## CTHT_0045900 C-1-tetrahydrofolate synthase, cytoplasmic, Chaetomium thermophilum

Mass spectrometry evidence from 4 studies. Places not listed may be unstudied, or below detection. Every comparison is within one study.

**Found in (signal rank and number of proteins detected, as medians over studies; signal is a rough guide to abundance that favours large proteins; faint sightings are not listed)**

* mycelium  no. 110 of 3700 (1 study)
* cultured cells  no. 620 of 5000 (1 study)

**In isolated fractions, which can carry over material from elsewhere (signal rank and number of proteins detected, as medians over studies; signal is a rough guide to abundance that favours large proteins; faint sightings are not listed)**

* cultured cells, high-molecular-weight SEC fractions  no. 380 of 3000 (1 study)

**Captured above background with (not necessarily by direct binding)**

* anti-FLAG pull-downs from Chaetomium thermophilum membranes; SND3-TwinStrep/CCDC47-FLAG pull-down vs wild-type control pull-down: 2.9-fold (n=4)